**HSPA4L, Uncharacterized protein in Gallus gallus**

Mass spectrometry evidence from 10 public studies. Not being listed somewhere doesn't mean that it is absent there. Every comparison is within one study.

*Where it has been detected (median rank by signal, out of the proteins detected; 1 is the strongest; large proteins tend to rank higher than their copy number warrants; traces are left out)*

  bursa of Fabricius (Gallus gallus with Reticuloendotheliosis virus) — #52 of 5600 (1 study)
  midbrain — #170 of 5800 (1 study)
  DT40 cells — #180 of 5100 (2 studies, 140 to 220)
  chondrogenic micromass culture — #510 of 5900 (1 study)
  brain — #530 of 6300 (1 study)
  embryonic fibroblasts — #320 of 2300 (1 study)
  liver — #1000 of 3300 (2 studies, 790 to 1200)
  skeletal muscle — #620 of 1000 (1 study)

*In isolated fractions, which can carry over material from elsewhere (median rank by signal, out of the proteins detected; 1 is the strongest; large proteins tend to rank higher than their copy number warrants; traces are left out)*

  DT40 cells, chromatin — #330 of 4200 (1 study)

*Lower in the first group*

  chondrogenic micromass cultures from chicken embryonic limb bud chondroprogenitor cells; day 6 vs day 1 of chondrogenic culture: 1.7-fold (n=3)

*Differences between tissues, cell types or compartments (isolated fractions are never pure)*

  Gallus gallus embryo cells; migrasomes (collagen) vs cell body: 1.5-fold lower (n=3)
  Gallus gallus embryo cells; migrasomes (trypsin) vs cell body: 1.6-fold lower (n=2)